Equus caballus SEC23 interacting protein (SEC23IP)

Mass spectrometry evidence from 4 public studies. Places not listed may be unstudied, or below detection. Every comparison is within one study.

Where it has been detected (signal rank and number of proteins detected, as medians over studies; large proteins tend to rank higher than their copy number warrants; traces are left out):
  myofibroblasts | rank 950 of 3200 (1 study)
  articular cartilage | rank 1100 of 3000 (1 study)
  right atrium | rank 1600 of 4800 (1 study)
  left atrium | rank 1700 of 4500 (1 study)
  right ventricle | rank 1700 of 4600 (1 study)
  left ventricle | rank 1800 of 4500 (1 study)
  deep digital flexor tendon | rank 1900 of 3900 (1 study)
  common digital extensor tendon | rank 2000 of 3800 (1 study)
  superficial digital flexor tendon | rank 2300 of 4600 (1 study)